Title: Bacteroides thetaiotaomicron BT_1678 (DUF2520 domain-containing protein)

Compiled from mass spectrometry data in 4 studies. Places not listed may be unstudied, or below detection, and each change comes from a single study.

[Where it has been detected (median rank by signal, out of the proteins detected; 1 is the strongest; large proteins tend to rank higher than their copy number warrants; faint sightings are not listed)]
cultured cells: no. 1000 of 1900 (4 studies, 840 to 1400)
cultured cells (Bacteroides thetaiotaomicron with Agathobacter rectalis): no. 1300 of 2000 (1 study)

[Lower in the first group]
mucin vs glucose as sole carbon source, in Bacteroides thetaiotaomicron VPI-5482 cultures in minimal medium: 2.5-fold (n=3)
soy protein vs glucose as sole carbon source, in Bacteroides thetaiotaomicron VPI-5482 cultures in minimal medium: 1.9-fold (n=3)